Chlamydomonas reinhardtii CHLRE_01g042200v5 Uncharacterized protein

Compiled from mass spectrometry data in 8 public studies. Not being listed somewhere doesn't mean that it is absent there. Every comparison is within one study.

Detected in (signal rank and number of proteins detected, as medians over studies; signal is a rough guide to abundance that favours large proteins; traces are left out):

  cultured cells | no. 1200 of 3400 (5 studies, 350 to 1800)

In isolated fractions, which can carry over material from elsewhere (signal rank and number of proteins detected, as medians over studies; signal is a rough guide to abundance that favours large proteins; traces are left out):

  thylakoids, BN-PAGE gel region | no. 77 of 820 (1 study)
  cultured cells, thylakoid membranes | no. 280 of 1300 (1 study)
  cultured cells, thylakoids | no. 390 of 2200 (1 study)